**VIT_08s0007g04170 (Pyruvate kinase), Vitis vinifera**

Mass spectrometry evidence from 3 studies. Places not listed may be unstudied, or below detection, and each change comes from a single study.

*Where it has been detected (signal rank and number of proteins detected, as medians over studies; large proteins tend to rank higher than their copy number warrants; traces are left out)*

- berry skin: #82 of 1000 (1 study)
- leaf petiole (Vitis vinifera with Grapevine red blotch virus): #220 of 4000 (1 study)
- berry skin (Vitis vinifera with Vitis berlandieri with Vitis riparia): #110 of 1000 (1 study)
- berry mesocarp: #150 of 1400 (1 study)
- berry skin (Vitis vinifera with Vitis labrusca): #120 of 820 (1 study)
- leaf petiole: #290 of 3900 (1 study)
- young leaf (Vitis vinifera with Grapevine red blotch virus): #260 of 2400 (1 study)
- leaf (Vitis vinifera with Grapevine red blotch virus): #340 of 3000 (1 study)
- young leaf: #310 of 2400 (1 study)
- leaf: #390 of 2900 (1 study)

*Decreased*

- post-veraison vs pre-veraison, in berry mesocarp of Niagara Rosada grapevine: 1.9-fold (n=3)